== NVL, Nuclear VCP-like, Bos taurus ==

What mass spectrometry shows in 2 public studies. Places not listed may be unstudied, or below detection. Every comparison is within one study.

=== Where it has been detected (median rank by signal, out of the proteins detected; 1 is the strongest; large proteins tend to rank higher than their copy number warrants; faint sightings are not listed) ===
• MDBK cells: no. 1600 of 3100 (1 study)
• MDBK cells (Bos taurus with Caprine alphaherpesvirus 1): no. 1600 of 3100 (1 study)

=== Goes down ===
• conventional differentiation medium vs undifferentiated myoblasts in myoblast medium — primary bovine myoblast lines derived from skeletal muscle and expanded in culture — 1.7x (n=2)